# Histocompatibility antigen 60b (H60b), Mus musculus [B1B212]

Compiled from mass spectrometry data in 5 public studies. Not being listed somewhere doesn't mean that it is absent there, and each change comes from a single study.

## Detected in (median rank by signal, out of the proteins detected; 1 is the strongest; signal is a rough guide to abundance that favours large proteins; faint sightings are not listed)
- ovary: no. 3700 of 7900 (1 study)

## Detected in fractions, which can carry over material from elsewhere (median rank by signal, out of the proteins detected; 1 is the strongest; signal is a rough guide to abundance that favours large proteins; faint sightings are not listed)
- small intestinal epithelial cells, membranes: no. 700 of 6400 (1 study)
- small intestinal epithelial cells, cytosol: no. 850 of 4900 (1 study)

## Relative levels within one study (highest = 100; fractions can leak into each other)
- fractions of 4T1 cells: small extracellular vesicles 100, 2800 g pellet 100, large extracellular vesicles 59, motile vesicles 42, down to blebbisomes 17

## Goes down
- isolated glomeruli of mice; anti-THSD7A IgG vs control IgG, in wild-type mice: 2.6× (n=7)

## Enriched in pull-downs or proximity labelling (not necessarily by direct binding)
- streptavidin pull-downs from mouse cells expressing ectromelia virus C15 protein constructs; C15-TurboID proximity labeling vs 802-TurboID control: quantified only in Turbo-C15 (n=5)

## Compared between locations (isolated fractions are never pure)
- extracellular vesicles from mouse 4T1 breast cancer cells; MoVes vs small EVs: 2.1× lower (n=3)
- extracellular vesicles from mouse 4T1 breast cancer cells; MoVes vs large EVs: 1.6× lower (n=3)